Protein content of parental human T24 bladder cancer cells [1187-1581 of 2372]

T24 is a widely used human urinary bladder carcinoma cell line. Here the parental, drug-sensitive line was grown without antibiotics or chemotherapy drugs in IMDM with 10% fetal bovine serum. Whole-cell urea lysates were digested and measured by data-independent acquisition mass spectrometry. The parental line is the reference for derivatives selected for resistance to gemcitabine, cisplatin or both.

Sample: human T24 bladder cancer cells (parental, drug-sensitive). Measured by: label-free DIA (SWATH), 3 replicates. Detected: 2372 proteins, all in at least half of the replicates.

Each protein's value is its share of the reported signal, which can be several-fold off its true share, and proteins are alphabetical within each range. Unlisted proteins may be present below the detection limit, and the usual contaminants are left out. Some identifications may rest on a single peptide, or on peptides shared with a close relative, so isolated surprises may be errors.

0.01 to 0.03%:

| Symbol | Accession | Description |
| --- | --- | --- |
| AAAS | Q9NRG9 | Aladin |
| AARSD1 | Q9BTE6 | Alanyl-tRNA editing protein Aarsd1 |
| AASDHPPT | Q9NRN7 | L-aminoadipate-semialdehyde dehydrogenase-phosphopantetheinyl transferase |
| ABCF2 | Q9UG63 | ATP-binding cassette sub-family F member 2 |
| ACAT1 | P24752 | Acetyl-CoA acetyltransferase, mitochondrial |
| ACO1 | P21399 | Cytoplasmic aconitate hydratase |
| ADAR | P55265 | Double-stranded RNA-specific adenosine deaminase |
| ADH5 | P11766 | Alcohol dehydrogenase class-3 |
| ADO | Q96SZ5 | 2-aminoethanethiol dioxygenase |
| AGFG1 | P52594 | Arf-GAP domain and FG repeat-containing protein 1 |
| AGR2 | O95994 | Anterior gradient protein 2 homolog |
| AIP | O00170 | AH receptor-interacting protein |
| AKR1B1 | P15121 | Aldo-keto reductase family 1 member B1 |
| AKR7A2 | O43488 | Aflatoxin B1 aldehyde reductase member 2 |
| ALDH18A1 | P54886 | Delta-1-pyrroline-5-carboxylate synthase |
| ALDH1A3 | P47895 | Retinaldehyde dehydrogenase 3 |
| ALDH1L1 | O75891 | Cytosolic 10-formyltetrahydrofolate dehydrogenase |
| ALDH7A1 | P49419 | Alpha-aminoadipic semialdehyde dehydrogenase |
| ANAPC7 | Q9UJX3 | Anaphase-promoting complex subunit 7 |
| ANP32A | P39687 | Acidic leucine-rich nuclear phosphoprotein 32 family member A |
| AP1G2 | O75843 | AP-1 complex subunit gamma-like 2 |
| AP1M1 | Q9BXS5 | AP-1 complex subunit mu-1 |
| AP2M1 | Q96CW1 | AP-2 complex subunit mu |
| AP3S1 | Q92572 | AP-3 complex subunit sigma-1 |
| APMAP | Q9HDC9 | Adipocyte plasma membrane-associated protein |
| APOE | P02649 | Apolipoprotein E |
| APOL2 | Q9BQE5 | Apolipoprotein L2 |
| ARAP1 | Q96P48 | Arf-GAP with Rho-GAP domain, ANK repeat and PH domain-containing protein 1 |
| ARFGAP2 | Q8N6H7 | ADP-ribosylation factor GTPase-activating protein 2 |
| ARHGAP1 | Q07960 | Rho GTPase-activating protein 1 |
| ARHGEF1 | Q92888 | Rho guanine nucleotide exchange factor 1 |
| ARMC6 | Q6NXE6 | Armadillo repeat-containing protein 6 |
| ARPC1A | Q92747 | Actin-related protein 2/3 complex subunit 1A |
| ATAD3A | Q9NVI7 | ATPase family AAA domain-containing protein 3A |
| ATG3 | Q9NT62 | Ubiquitin-like-conjugating enzyme ATG3 |
| ATP6V1B2 | P21281 | V-type proton ATPase subunit B, brain isoform |
| ATXN10 | Q9UBB4 | Ataxin-10 |
| BAG3 | O95817 | BAG family molecular chaperone regulator 3 |
| BAIAP2 | Q9UQB8 | BAR/IMD domain-containing adapter protein 2 |
| BCAP31 | P51572 | B-cell receptor-associated protein 31 |
| BCCIP | Q9P287 | BRCA2 and CDKN1A-interacting protein |
| BHMT | Q93088 | Betaine--homocysteine S-methyltransferase 1 |
| BICD2 | Q8TD16 | Protein bicaudal D homolog 2 |
| BID | P55957 | BH3-interacting domain death agonist |
| BLVRB | P30043 | Flavin reductase (NADPH) |
| BUD31 | P41223 | Protein BUD31 homolog |
| C12orf57 | Q99622 | Protein C10 |
| C1QBP | Q07021 | Complement component 1 Q subcomponent-binding protein, mitochondrial |
| CACYBP | Q9HB71 | Calcyclin-binding protein |
| CAPG | P40121 | Macrophage-capping protein |
| CAPN1 | P07384 | Calpain-1 catalytic subunit |
| CAT | P04040 | Catalase |
| CAVIN1 | Q6NZI2 | Caveolae-associated protein 1 |
| CCDC6 | Q16204 | Coiled-coil domain-containing protein 6 |
| CD2BP2 | O95400 | CD2 antigen cytoplasmic tail-binding protein 2 |
| CDC23 | Q9UJX2 | Cell division cycle protein 23 homolog |
| CES1 | P23141 | Liver carboxylesterase 1 |
| CETN2 | P41208 | Centrin-2 |
| CHERP | Q8IWX8 | Calcium homeostasis endoplasmic reticulum protein |
| CIT | O14578 | Citron Rho-interacting kinase |
| CLIP1 | P30622 | CAP-Gly domain-containing linker protein 1 |
| CNDP2 | Q96KP4 | Cytosolic non-specific dipeptidase |
| CNN3 | Q15417 | Calponin-3 |
| COL1A2 | P08123 | Collagen alpha-2(I) chain |
| COPB1 | P53618 | Coatomer subunit beta |
| COPG1 | Q9Y678 | Coatomer subunit gamma-1 |
| COPG2 | Q9UBF2 | Coatomer subunit gamma-2 |
| COQ8A | Q8NI60 | Atypical kinase COQ8A, mitochondrial |
| COX5A | P20674 | Cytochrome c oxidase subunit 5A, mitochondrial |
| CPNE3 | O75131 | Copine-3 |
| CPSF7 | Q8N684 | Cleavage and polyadenylation specificity factor subunit 7 |
| CRELD2 | Q6UXH1 | Protein disulfide isomerase CRELD2 |
| CS | O75390 | Citrate synthase, mitochondrial |
| CSE1L | P55060 | Exportin-2 |
| CTSC | P53634 | Dipeptidyl peptidase 1 |
| CUSTOS | Q96C57 | Protein CUSTOS |
| CZIB | Q9NWV4 | CXXC motif containing zinc binding protein |
| DAPK3 | O43293 | Death-associated protein kinase 3 |
| DBI | P07108 | Acyl-CoA-binding protein |
| DCAF7 | P61962 | DDB1- and CUL4-associated factor 7 |
| DCTN3 | O75935 | Dynactin subunit 3 |
| DCUN1D1 | Q96GG9 | DCN1-like protein 1 |
| DDAH2 | O95865 | Putative hydrolase DDAH2 |
| DDI2 | Q5TDH0 | Protein DDI1 homolog 2 |
| DDX23 | Q9BUQ8 | Probable ATP-dependent RNA helicase DDX23 |
| DDX39A | O00148 | ATP-dependent RNA helicase DDX39A |
| DDX41 | Q9UJV9 | Probable ATP-dependent RNA helicase DDX41 |
| DDX6 | P26196 | Probable ATP-dependent RNA helicase DDX6 |
| DENR | O43583 | Density-regulated protein |
| DERA | Q9Y315 | Deoxyribose-phosphate aldolase |
| DHX15 | O43143 | ATP-dependent RNA helicase DHX15 |
| DIABLO | Q9NR28 | Diablo IAP-binding mitochondrial protein |
| DIAPH1 | O60610 | Protein diaphanous homolog 1 |
| DIS3 | Q9Y2L1 | Exosome complex exonuclease RRP44 |
| DKC1 | O60832 | H/ACA ribonucleoprotein complex subunit DKC1 |
| DLST | P36957 | Dihydrolipoyllysine-residue succinyltransferase component of 2-oxoglutarate dehydrogenase complex, mitochondrial |
| DNAJB11 | Q9UBS4 | DnaJ homolog subfamily B member 11 |
| DNAJC8 | O75937 | DnaJ homolog subfamily C member 8 |
| DNAJC9 | Q8WXX5 | DnaJ homolog subfamily C member 9 |
| DNM2 | P50570 | Dynamin-2 |
| DNPEP | Q9ULA0 | Aspartyl aminopeptidase |
| DNPH1 | O43598 | 5-hydroxymethyl-dUMP N-hydrolase |
| DOHH | Q9BU89 | Deoxyhypusine hydroxylase |
| DPP9 | Q86TI2 | Dipeptidyl peptidase 9 |
| DPYSL3 | Q14195 | Dihydropyrimidinase-related protein 3 |
| DYNLT1 | P63172 | Dynein light chain Tctex-type 1 |
| EEA1 | Q15075 | Early endosome antigen 1 |
| EFHD2 | Q96C19 | EF-hand domain-containing protein D2 |
| EIF2A | Q9BY44 | Eukaryotic translation initiation factor 2A |
| EIF4G2 | P78344 | Eukaryotic translation initiation factor 4 gamma 2 |
| EML2 | O95834 | Echinoderm microtubule-associated protein-like 2 |
| ENSA | O43768 | Alpha-endosulfine |
| EPRS1 | P07814 | Bifunctional glutamate/proline--tRNA ligase |
| EPS15L1 | Q9UBC2 | Epidermal growth factor receptor substrate 15-like 1 |
| ERC1 | Q8IUD2 | ELKS/Rab6-interacting/CAST family member 1 |
| ETF1 | P62495 | Eukaryotic peptide chain release factor subunit 1 |
| ETFB | P38117 | Electron transfer flavoprotein subunit beta |
| ETHE1 | O95571 | Persulfide dioxygenase ETHE1, mitochondrial |
| EXOC1 | Q9NV70 | Exocyst complex component 1 |
| EXOSC4 | Q9NPD3 | Exosome complex component RRP41 |
| EZR | P15311 | Ezrin |
| FABP5 | Q01469 | Fatty acid-binding protein 5 |
| FAM107B | Q9H098 | Protein FAM107B |
| FIP1L1 | Q6UN15 | Pre-mRNA 3'-end-processing factor FIP1 |
| FKBP10 | Q96AY3 | Peptidyl-prolyl cis-trans isomerase FKBP10 |
| FOXK1 | P85037 | Forkhead box protein K1 |
| FTH1 | P02794 | Ferritin heavy chain |
| FTL | P02792 | Ferritin light chain |
| GABPA | Q06546 | GA-binding protein alpha chain |
| GALK1 | P51570 | Galactokinase |
| GART | P22102 | Trifunctional purine biosynthetic protein adenosine-3 |
| GBE1 | Q04446 | 1,4-alpha-glucan-branching enzyme |
| GDI2 | P50395 | Rab GDP dissociation inhibitor beta |
| GGH | Q92820 | Gamma-glutamyl hydrolase |
| GLS | O94925 | Glutaminase kidney isoform, mitochondrial |
| GLUD1 | P00367 | Glutamate dehydrogenase 1, mitochondrial |
| GMFB | P60983 | Glia maturation factor beta |
| GMPS | P49915 | GMP synthase [glutamine-hydrolyzing] |
| GNAI3 | P08754 | Guanine nucleotide-binding protein G(i) subunit alpha-3 |
| GOLGA2 | Q08379 | Golgin subfamily A member 2 |
| GOT2 | P00505 | Aspartate aminotransferase, mitochondrial |
| GPRC5A | Q8NFJ5 | Retinoic acid-induced protein 3 |
| GPX1 | P07203 | Glutathione peroxidase 1 |
| GPX4 | P36969 | Phospholipid hydroperoxide glutathione peroxidase GPX4 |
| GSS | P48637 | Glutathione synthetase |
| GSTK1 | Q9Y2Q3 | Glutathione S-transferase kappa 1 |
| H4C1 | P62805 | Histone H4 |
| HAT1 | O14929 | Histone acetyltransferase type B catalytic subunit |
| HDAC1 | Q13547 | Histone deacetylase 1 |
| HIF1AN | Q9NWT6 | Hypoxia-inducible factor 1-alpha inhibitor |
| HINT2 | Q9BX68 | Adenosine 5'-monophosphoramidase HINT2 |
| HNRNPF | P52597 | Heterogeneous nuclear ribonucleoprotein F |
| HNRNPH2 | P55795 | Heterogeneous nuclear ribonucleoprotein H2 |
| HNRNPR | O43390 | Heterogeneous nuclear ribonucleoprotein R |
| HNRNPUL2 | Q1KMD3 | Heterogeneous nuclear ribonucleoprotein U-like protein 2 |
| HSPH1 | Q92598 | Heat shock protein 105 kDa |
| HTATIP2 | Q9BUP3 | Protein HTATIP2 |
| HUWE1 | Q7Z6Z7 | E3 ubiquitin-protein ligase HUWE1 |
| IARS1 | P41252 | Isoleucine--tRNA ligase, cytoplasmic |
| IGF2 | P01344 | Insulin-like growth factor 2 |
| IMP3 | Q9NV31 | U3 small nucleolar ribonucleoprotein protein IMP3 |
| IRF2BP2 | Q7Z5L9 | Interferon regulatory factor 2-binding protein 2 |
| IRF2BPL | Q9H1B7 | Probable E3 ubiquitin-protein ligase IRF2BPL |
| IRGQ | Q8WZA9 | Immunity-related GTPase family Q protein |
| ISY1 | Q9ULR0 | Pre-mRNA-splicing factor ISY1 homolog |
| ITPA | Q9BY32 | Inosine triphosphate pyrophosphatase |
| JUP | P14923 | Junction plakoglobin |
| KIFBP | Q96EK5 | KIF-binding protein |
| LACTB2 | Q53H82 | Endoribonuclease LACTB2 |
| LAMB1 | P07942 | Laminin subunit beta-1 |
| LAMB3 | Q13751 | Laminin subunit beta-3 |
| LAMTOR1 | Q6IAA8 | Ragulator complex protein LAMTOR1 |
| LARP7 | Q4G0J3 | La-related protein 7 |
| LARS1 | Q9P2J5 | Leucine--tRNA ligase, cytoplasmic |
| LAS1L | Q9Y4W2 | Ribosomal biogenesis protein LAS1L |
| LGALS3 | P17931 | Galectin-3 |
| LIMA1 | Q9UHB6 | LIM domain and actin-binding protein 1 |
| LMAN1 | P49257 | Protein ERGIC-53 |
| LMAN2 | Q12907 | Vesicular integral-membrane protein VIP36 |
| LRRC40 | Q9H9A6 | Leucine-rich repeat-containing protein 40 |
| LRRFIP1 | Q32MZ4 | Leucine-rich repeat flightless-interacting protein 1 |
| LRRFIP2 | Q9Y608 | Leucine-rich repeat flightless-interacting protein 2 |
| LTA4H | P09960 | Leukotriene A-4 hydrolase |
| LUM | P51884 | Lumican |
| M6PR | P20645 | Cation-dependent mannose-6-phosphate receptor |
| MAP2K2 | P36507 | Dual specificity mitogen-activated protein kinase kinase 2 |
| MAP2K3 | P46734 | Dual specificity mitogen-activated protein kinase kinase 3 |
| MARS1 | P56192 | Methionine--tRNA ligase, cytoplasmic |
| MBNL1 | Q9NR56 | Muscleblind-like protein 1 |
| MED4 | Q9NPJ6 | Mediator of RNA polymerase II transcription subunit 4 |
| MEMO1 | Q9Y316 | Protein MEMO1 |
| MGAT1 | P26572 | Alpha-1,3-mannosyl-glycoprotein 2-beta-N-acetylglucosaminyltransferase |
| MOCS2 | O96007 | Molybdopterin synthase catalytic subunit |
| MOCS3 | O95396 | Adenylyltransferase and sulfurtransferase MOCS3 |
| MOV10 | Q9HCE1 | Helicase MOV-10 |
| MPRIP | Q6WCQ1 | Myosin phosphatase Rho-interacting protein |
| MRE11 | P49959 | Double-strand break repair protein MRE11 |
| MRPL12 | P52815 | Large ribosomal subunit protein bL12m |
| MRPL19 | P49406 | Large ribosomal subunit protein bL19m |
| MTA2 | O94776 | Metastasis-associated protein MTA2 |
| MYH10 | P35580 | Myosin-10 |
| MYH14 | Q7Z406 | Myosin-14 |
| MYO1C | O00159 | Unconventional myosin-Ic |
| NAGK | Q9UJ70 | N-acetyl-D-glucosamine kinase |
| NAPA | P54920 | Alpha-soluble NSF attachment protein |
| NAXE | Q8NCW5 | NAD(P)H-hydrate epimerase |
| NCBP3 | Q53F19 | Nuclear cap-binding protein subunit 3 |
| NCOA5 | Q9HCD5 | Nuclear receptor coactivator 5 |
| NDE1 | Q9NXR1 | Nuclear distribution protein nudE homolog 1 |
| NDUFS6 | O75380 | NADH dehydrogenase [ubiquinone] iron-sulfur protein 6, mitochondrial |
| NFKB2 | Q00653 | Nuclear factor NF-kappa-B p100 subunit |
| NIBAN2 | Q96TA1 | Protein Niban 2 |
| NIP7 | Q9Y221 | 60S ribosome subunit biogenesis protein NIP7 homolog |
| NIPSNAP2 | O75323 | Protein NipSnap homolog 2 |
| NMT1 | P30419 | Glycylpeptide N-tetradecanoyltransferase 1 |
| NNMT | P40261 | Nicotinamide N-methyltransferase |
| NOC2L | Q9Y3T9 | Nucleolar complex protein 2 homolog |
| NOP14 | P78316 | Nucleolar protein 14 |
| NR2C2AP | Q86WQ0 | Nuclear receptor 2C2-associated protein |
| NSF | P46459 | Vesicle-fusing ATPase |
| NUBP1 | P53384 | Cytosolic Fe-S cluster assembly factor NUBP1 |
| NUBP2 | Q9Y5Y2 | Cytosolic Fe-S cluster assembly factor NUBP2 |
| NUDT3 | O95989 | Diphosphoinositol polyphosphate phosphohydrolase 1 |
| NUDT5 | Q9UKK9 | ADP-sugar pyrophosphatase |
| NUMA1 | Q14980 | Nuclear mitotic apparatus protein 1 |
| NUP155 | O75694 | Nuclear pore complex protein Nup155 |
| NUP37 | Q8NFH4 | Nucleoporin Nup37 |
| NUP62 | P37198 | Nuclear pore glycoprotein p62 |
| NUP85 | Q9BW27 | Nuclear pore complex protein Nup85 |
| NUP88 | Q99567 | Nuclear pore complex protein Nup88 |
| OGFR | Q9NZT2 | Opioid growth factor receptor |
| OTUB1 | Q96FW1 | Ubiquitin thioesterase OTUB1 |
| PAK2 | Q13177 | Serine/threonine-protein kinase PAK 2 |
| PDE6D | O43924 | Retinal rod rhodopsin-sensitive cGMP 3',5'-cyclic phosphodiesterase subunit delta |
| PDLIM4 | P50479 | PDZ and LIM domain protein 4 |
| PDXK | O00764 | Pyridoxal kinase |
| PGAM5 | Q96HS1 | Serine/threonine-protein phosphatase PGAM5, mitochondrial |
| PGD | P52209 | 6-phosphogluconate dehydrogenase, decarboxylating |
| PGM2 | Q96G03 | Phosphopentomutase |
| PGM3 | O95394 | Phosphoacetylglucosamine mutase |
| PGM5 | Q15124 | Phosphoglucomutase-like protein 5 |
| PHF14 | O94880 | PHD finger protein 14 |
| PIH1D1 | Q9NWS0 | PIH1 domain-containing protein 1 |
| PIN4 | Q9Y237 | Peptidyl-prolyl cis-trans isomerase NIMA-interacting 4 |
| PLCB3 | Q01970 | 1-phosphatidylinositol 4,5-bisphosphate phosphodiesterase beta-3 |
| PML | P29590 | Protein PML |
| PMPCB | O75439 | Mitochondrial-processing peptidase subunit beta |
| POLB | P06746 | DNA polymerase beta |
| POLR2C | P19387 | DNA-directed RNA polymerase II subunit RPB3 |
| POLR2H | P52434 | DNA-directed RNA polymerases I, II, and III subunit RPABC3 |
| POLR2M | Q6EEV4 | DNA-directed RNA polymerase II subunit GRINL1A, isoforms 4/5 |
| POMP | Q9Y244 | Proteasome maturation protein |
| PPID | Q08752 | Peptidyl-prolyl cis-trans isomerase D |
| PPIF | P30405 | Peptidyl-prolyl cis-trans isomerase F, mitochondrial |
| PPIL1 | Q9Y3C6 | Peptidyl-prolyl cis-trans isomerase-like 1 |
| PPP1R12A | O14974 | Protein phosphatase 1 regulatory subunit 12A |
| PPP1R14A | Q96A00 | Protein phosphatase 1 regulatory subunit 14A |
| PPP2CB | P62714 | Serine/threonine-protein phosphatase 2A catalytic subunit beta isoform |
| PPP2R1A | P30153 | Serine/threonine-protein phosphatase 2A 65 kDa regulatory subunit A alpha isoform |
| PPT1 | P50897 | Palmitoyl-protein thioesterase 1 |
| PREP | P48147 | Prolyl endopeptidase |
| PRKAA1 | Q13131 | 5'-AMP-activated protein kinase catalytic subunit alpha-1 |
| PRPF4 | O43172 | U4/U6 small nuclear ribonucleoprotein Prp4 |
| PRPF8 | Q6P2Q9 | Pre-mRNA-processing-splicing factor 8 |
| PRPSAP1 | Q14558 | Phosphoribosyl pyrophosphate synthase-associated protein 1 |
| PRPSAP2 | O60256 | Phosphoribosyl pyrophosphate synthase-associated protein 2 |
| PSMC4 | P43686 | 26S proteasome regulatory subunit 6B |
| PSMD10 | O75832 | 26S proteasome non-ATPase regulatory subunit 10 |
| PSMD3 | O43242 | 26S proteasome non-ATPase regulatory subunit 3 |
| PSMD5 | Q16401 | 26S proteasome non-ATPase regulatory subunit 5 |
| PSMD6 | Q15008 | 26S proteasome non-ATPase regulatory subunit 6 |
| PSMD7 | P51665 | 26S proteasome non-ATPase regulatory subunit 7 |
| PSMD8 | P48556 | 26S proteasome non-ATPase regulatory subunit 8 |
| PTGR1 | Q14914 | Prostaglandin reductase 1 |
| PTPN23 | Q9H3S7 | Tyrosine-protein phosphatase non-receptor type 23 |
| PUF60 | Q9UHX1 | Poly(U)-binding-splicing factor PUF60 |
| PYM1 | Q9BRP8 | Partner of Y14 and mago |
| QTRT2 | Q9H974 | Queuine tRNA-ribosyltransferase accessory subunit 2 |
| RAB5B | P61020 | Ras-related protein Rab-5B |
| RAB5C | P51148 | Ras-related protein Rab-5C |
| RABEP2 | Q9H5N1 | Rab GTPase-binding effector protein 2 |
| RAD21 | O60216 | Double-strand-break repair protein rad21 homolog |
| RAD23A | P54725 | UV excision repair protein RAD23 homolog A |
| RAD50 | Q92878 | DNA repair protein RAD50 |
| RAE1 | P78406 | mRNA export factor RAE1 |
| RAPH1 | Q70E73 | Ras-associated and pleckstrin homology domains-containing protein 1 |
| RBM27 | Q9P2N5 | RNA-binding protein 27 |
| RBMS1 | P29558 | RNA-binding motif, single-stranded-interacting protein 1 |
| RCC2 | Q9P258 | Protein RCC2 |
| REXO2 | Q9Y3B8 | Oligoribonuclease, mitochondrial |
| RIC8A | Q9NPQ8 | Chaperone Ric-8A |
| RPA1 | P27694 | Replication protein A 70 kDa DNA-binding subunit |
| RPA2 | P15927 | Replication protein A 32 kDa subunit |
| RPAP3 | Q9H6T3 | RNA polymerase II-associated protein 3 |
| RPL23 | P62829 | Large ribosomal subunit protein uL14 |
| RPRD1B | Q9NQG5 | Regulation of nuclear pre-mRNA domain-containing protein 1B |
| RPS6KA1 | Q15418 | Ribosomal protein S6 kinase alpha-1 |
| RRBP1 | Q9P2E9 | Ribosome-binding protein 1 |
| RRM1 | P23921 | Ribonucleoside-diphosphate reductase large subunit |
| RWDD1 | Q9H446 | RWD domain-containing protein 1 |
| S100A9 | P06702 | Protein S100-A9 |
| SAR1B | Q9Y6B6 | Small COPII coat GTPase SAR1B |
| SCARB2 | Q14108 | Lysosome membrane protein 2 |
| SCP2 | P22307 | Sterol carrier protein 2 |
| SDF2L1 | Q9HCN8 | Stromal cell-derived factor 2-like protein 1 |
| SEC23B | Q15437 | Protein transport protein Sec23B |
| SEC23IP | Q9Y6Y8 | SEC23-interacting protein |
| SEC31A | O94979 | Protein transport protein Sec31A |
| SEPTIN7 | Q16181 | Septin-7 |
| SF3B3 | Q15393 | Splicing factor 3B subunit 3 |
| SH3GLB1 | Q9Y371 | Endophilin-B1 |
| SHMT1 | P34896 | Serine hydroxymethyltransferase, cytosolic |
| SHPK | Q9UHJ6 | Sedoheptulokinase |
| SIPA1L3 | O60292 | Signal-induced proliferation-associated 1-like protein 3 |
| SLC25A24 | Q6NUK1 | Mitochondrial adenyl nucleotide antiporter SLC25A24 |
| SLC25A46 | Q96AG3 | Mitochondrial outer membrane protein SLC25A46 |
| SLC30A7 | Q8NEW0 | Zinc transporter 7 |
| SLC3A2 | P08195 | Amino acid transporter heavy chain SLC3A2 |
| SLC7A5 | Q01650 | Large neutral amino acids transporter small subunit 1 |
| SLK | Q9H2G2 | STE20-like serine/threonine-protein kinase |
| SMAP1 | Q8IYB5 | Stromal membrane-associated protein 1 |
| SMARCE1 | Q969G3 | SWI/SNF-related matrix-associated actin-dependent regulator of chromatin subfamily E member 1 |
| SMU1 | Q2TAY7 | WD40 repeat-containing protein SMU1 |
| SNRNP200 | O75643 | U5 small nuclear ribonucleoprotein 200 kDa helicase |
| SNX12 | Q9UMY4 | Sorting nexin-12 |
| SNX17 | Q15036 | Sorting nexin-17 |
| SNX18 | Q96RF0 | Sorting nexin-18 |
| SNX27 | Q96L92 | Sorting nexin-27 |
| SNX6 | Q9UNH7 | Sorting nexin-6 |
| SOD2 | P04179 | Superoxide dismutase [Mn], mitochondrial |
| SON | P18583 | Protein SON |
| SORD | Q00796 | Sorbitol dehydrogenase |
| SPTBN1 | Q01082 | Spectrin beta chain, non-erythrocytic 1 |
| SPTLC2 | O15270 | Serine palmitoyltransferase 2 |
| SRP19 | P09132 | Signal recognition particle 19 kDa protein |
| SRP72 | O76094 | Signal recognition particle subunit SRP72 |
| SRRT | Q9BXP5 | Serrate RNA effector molecule homolog |
| SRSF10 | O75494 | Serine/arginine-rich splicing factor 10 |
| SRXN1 | Q9BYN0 | Sulfiredoxin-1 |
| SSB | P05455 | Lupus La protein |
| SSBP1 | Q04837 | Single-stranded DNA-binding protein, mitochondrial |
| SSR4 | P51571 | Translocon-associated protein subunit delta |
| SSRP1 | Q08945 | FACT complex subunit SSRP1 |
| STK24 | Q9Y6E0 | Serine/threonine-protein kinase 24 |
| STRN3 | Q13033 | Striatin-3 |
| STXBP1 | P61764 | Syntaxin-binding protein 1 |
| STXBP2 | Q15833 | Syntaxin-binding protein 2 |
| SUCLG1 | P53597 | Succinate--CoA ligase [ADP/GDP-forming] subunit alpha, mitochondrial |
| SUMF2 | Q8NBJ7 | Inactive C-alpha-formylglycine-generating enzyme 2 |
| SUPT4H1 | P63272 | Transcription elongation factor SPT4 |
| SYPL1 | Q16563 | Synaptophysin-like protein 1 |
| TCOF1 | Q13428 | Treacle protein |
| TFCP2 | Q12800 | Alpha-globin transcription factor CP2 |
| TGFB1I1 | O43294 | Transforming growth factor beta-1-induced transcript 1 protein |
| THUMPD1 | Q9NXG2 | THUMP domain-containing protein 1 |
| TIGAR | Q9NQ88 | Fructose-2,6-bisphosphatase TIGAR |
| TIMM8B | Q9Y5J9 | Mitochondrial import inner membrane translocase subunit Tim8 B |
| TJP2 | Q9UDY2 | Tight junction protein 2 |
| TM9SF4 | Q92544 | Transmembrane 9 superfamily member 4 |
| TMED7 | Q9Y3B3 | Transmembrane emp24 domain-containing protein 7 |
| TNKS1BP1 | Q9C0C2 | 182 kDa tankyrase-1-binding protein |
| TNXB | P22105 | Tenascin-X |
| TOM1 | O60784 | Target of Myb1 membrane trafficking protein |
| TPP1 | O14773 | Tripeptidyl-peptidase 1 |
| TPX2 | Q9ULW0 | Targeting protein for Xklp2 |
| TRAPPC3 | O43617 | Trafficking protein particle complex subunit 3 |
| TRIOBP | Q9H2D6 | TRIO and F-actin-binding protein |
| TRIR | Q9BQ61 | Telomerase RNA component interacting RNase |
| TRMT5 | Q32P41 | tRNA (guanine(37)-N(1))-methyltransferase |
| TSC22D2 | O75157 | TSC22 domain family protein 2 |
| TUBB6 | Q9BUF5 | Tubulin beta-6 chain |
| TWF2 | Q6IBS0 | Twinfilin-2 |
| UBA5 | Q9GZZ9 | Ubiquitin-like modifier-activating enzyme 5 |
| UBE2B | P63146 | Ubiquitin-conjugating enzyme E2 B |
| UBE2Z | Q9H832 | Ubiquitin-conjugating enzyme E2 Z |
| UBL5 | Q9BZL1 | Ubiquitin-like protein 5 |
| UCHL3 | P15374 | Ubiquitin carboxyl-terminal hydrolase isozyme L3 |
| UFD1 | Q92890 | Ubiquitin recognition factor in ER-associated degradation protein 1 |
| USP5 | P45974 | Ubiquitin carboxyl-terminal hydrolase 5 |
| UTP14A | Q9BVJ6 | U3 small nucleolar RNA-associated protein 14 homolog A |
| VAC14 | Q08AM6 | Protein VAC14 homolog |
| VPS16 | Q9H269 | Vacuolar protein sorting-associated protein 16 homolog |
| VPS26A | O75436 | Vacuolar protein sorting-associated protein 26A |
| VPS26B | Q4G0F5 | Vacuolar protein sorting-associated protein 26B |
| VPS45 | Q9NRW7 | Vacuolar protein sorting-associated protein 45 |
| VPS4B | O75351 | Vacuolar protein sorting-associated protein 4B |
| WARS1 | P23381 | Tryptophan--tRNA ligase, cytoplasmic |
| WASF2 | Q9Y6W5 | Actin-binding protein WASF2 |
| WDR1 | O75083 | WD repeat-containing protein 1 |
| WDR33 | Q9C0J8 | pre-mRNA 3' end processing protein WDR33 |
| XPO1 | O14980 | Exportin-1 |
| XRCC1 | P18887 | DNA repair protein XRCC1 |
| YTHDF3 | Q7Z739 | YTH domain-containing family protein 3 |
| ZC3H4 | Q9UPT8 | Zinc finger CCCH domain-containing protein 4 |
| ZNF185 | O15231 | Zinc finger protein 185 |